Srsf10 (Serine and arginine rich splicing factor 10) in Rattus norvegicus

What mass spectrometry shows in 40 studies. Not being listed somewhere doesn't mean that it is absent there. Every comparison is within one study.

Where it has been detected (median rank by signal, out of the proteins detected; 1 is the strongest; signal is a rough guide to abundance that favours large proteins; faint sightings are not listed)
  INS-1 cells | #580 of 5000 (1 study)
  testis | #820 of 4400 (2 studies, 580 to 1100)
  glomerulus | #980 of 6200 (1 study)
  atrial cardiomyocytes | #1000 of 4400 (1 study)
  PC12 cells | #900 of 3600 (1 study)
  heart primordium | #1400 of 7200 (1 study)
  kidney tubules | #1300 of 5900 (1 study)
  bone marrow mesenchymal stromal cells | #1400 of 7300 (1 study)
  lung | #1500 of 7600 (2 studies, 1200 to 1800)
  thymus | #1200 of 3800 (1 study)
  cortical neurons | #1400 of 4700 (1 study)
  primitive heart tube | #1800 of 7100 (1 study)
  astrocytes | #1400 of 3700 (1 study)
  brain | #1700 of 5700 (2 studies, 1500 to 2000)
  skeletal muscle | #1300 of 3400 (1 study)
  NR8383 cells | #1800 of 6000 (1 study)
  submandibular gland | #1700 of 4700 (1 study)
  cerebellum molecular layer | #1900 of 5100 (1 study)
  kidney | #2200 of 6500 (2 studies, 1200 to 3100)
  cardiomyocytes | #1900 of 4700 (2 studies, 1500 to 2300)
  ovary | #1400 of 2400 (1 study)
  hippocampus | #2300 of 4800 (5 studies, 2100 to 2500)
  cerebellar white matter | #2500 of 4900 (1 study)
  medial amygdala | #2400 of 4500 (1 study)
  liver | #2300 of 3700 (2 studies, 1800 to 2800)
  INS-1E cells | #3900 of 10000 (1 study)
  heart | #3000 of 5500 (2 studies, 2600 to 3400)
  R28 cells | #2700 of 4200 (1 study)
  left atrium | #3100 of 5600 (1 study)
  left ventricle | #3200 of 5400 (1 study)
  right atrium | #3300 of 5700 (1 study)
  trigeminal ganglion | #3100 of 4800 (1 study)
  nucleus accumbens | #3500 of 5900 (2 studies, 3000 to 4000)
  right ventricle | #3400 of 5300 (1 study)
  cultured neuronal cells | #3700 of 6300 (1 study)
  frontal cortex | #4100 of 6700 (1 study)

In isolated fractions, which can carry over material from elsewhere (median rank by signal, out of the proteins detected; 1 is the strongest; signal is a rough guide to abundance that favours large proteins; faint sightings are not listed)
  forebrain, nucleus | #160 of 850 (1 study)
  INS-1E cells, nucleus | #990 of 9300 (1 study)

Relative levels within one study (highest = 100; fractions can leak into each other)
  testis 100, kidney 46, lung 42, skeletal muscle 31
  fractions of INS-1E cells: nucleus 100, whole 11, membranes 5, cytoplasm 1

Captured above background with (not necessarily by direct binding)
  wild-type 14-3-3 pull-down vs K49E mutant 14-3-3 pull-down, both with vehicle — GST-14-3-3 epsilon pull-downs from cortical neuron lysate of embryonic rats — quantified only in WT vehicle (n=3)

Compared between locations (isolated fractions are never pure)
  cytoplasm vs total lysate — Rattus norvegicus INS-1E cells — 12x lower (n=3)
  membrane fraction vs total lysate — Rattus norvegicus INS-1E cells — 2.6x lower (n=3)
  nucleus vs total lysate — Rattus norvegicus INS-1E cells — 9x higher (n=3)
  testis vs kidney — Rattus norvegicus — 2.2x higher (n=4)

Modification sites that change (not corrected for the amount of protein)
  S131 phosphorylation (Q4KM38): myocardial hypertrophy and fibrosis model vs control — rat cardiac cells in an in vitro model of myocardial hypertrophy and fibrosis — 1.9x higher (n=3)
  S133 phosphorylation (Q4KM38): myocardial hypertrophy and fibrosis model vs control — rat cardiac cells in an in vitro model of myocardial hypertrophy and fibrosis — 1.7x higher (n=3)